**Metabolites identified in the liver of uninfected Golden Syrian hamsters (positive-mode LC-MS/MS)**

Liver was collected from uninfected Golden Syrian hamsters that were perfused with saline, as controls in a study of visceral leishmaniasis caused by Leishmania donovani. Hamsters are a favoured model for this disease, in which the parasite colonises the liver and spleen. Metabolites were extracted with aqueous and organic solvents, then analysed by C8 reversed-phase LC-MS/MS in positive mode. Identifications come from library matching of fragment spectra and cover only a small part of the metabolome.

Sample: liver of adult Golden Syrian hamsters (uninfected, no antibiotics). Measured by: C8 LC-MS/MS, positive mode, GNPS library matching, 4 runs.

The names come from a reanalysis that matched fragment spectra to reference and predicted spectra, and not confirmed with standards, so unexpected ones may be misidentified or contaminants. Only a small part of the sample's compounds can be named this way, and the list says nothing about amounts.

* Ergothioneine — identified in 4 of 4 runs
* Glutamine — identified in 4 of 4 runs
* Glycerophosphocholine — identified in 4 of 4 runs
* Glycocholic acid — identified in 4 of 4 runs
* Histidine — identified in 4 of 4 runs
* Lumichrome — identified in 4 of 4 runs
* N6-Succinyladenosine — identified in 4 of 4 runs
* Pantothenic acid — identified in 4 of 4 runs
* Pyridoxal 5'-phosphate — identified in 4 of 4 runs
* Riboflavin — identified in 4 of 4 runs
* 3'-Dephosphocoenzyme A — identified in 3 of 4 runs
* Glycolithocholic acid — identified in 3 of 4 runs
* Kynurenine — identified in 3 of 4 runs
* S-Adenosylmethionine — identified in 3 of 4 runs
* Spermidine — identified in 2 of 4 runs
* Tryptophan — identified in 2 of 4 runs

Several cofactors and their precursors were matched, including pyridoxal 5'-phosphate, riboflavin, pantothenic acid, dephospho-coenzyme A and S-adenosylmethionine, in keeping with the liver's central role in one-carbon and vitamin metabolism. Glycine-conjugated bile acids (glycocholic and glycolithocholic acid) reflect hepatic bile acid synthesis and conjugation. Ergothioneine cannot be made by mammals and comes from the diet.